**idi1, isopentenyl-diphosphate Delta-isomerase in Danio rerio**

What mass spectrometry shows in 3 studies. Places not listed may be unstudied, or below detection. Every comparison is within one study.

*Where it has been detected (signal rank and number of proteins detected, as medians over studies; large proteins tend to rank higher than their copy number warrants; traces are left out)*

PAC2 cells	rank 1400 of 6400 (1 study)
sperm	rank 2400 of 4700 (1 study)
larval trunk	rank 4300 of 6800 (1 study)

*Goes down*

zebrafish PAC2 embryonic cell line cultured cells | day 14 (stationary phase) vs day 8 (exponential phase) | 2.1-fold (n=4)
zebrafish PAC2 embryonic cell line cultured cells | day 28 (late stationary phase) vs day 4 (early exponential phase) | 3.9-fold (n=3)
zebrafish PAC2 embryonic cell line cultured cells | day 18 (early stationary phase) vs day 7 (mid-exponential phase) | 3.5-fold (n=3)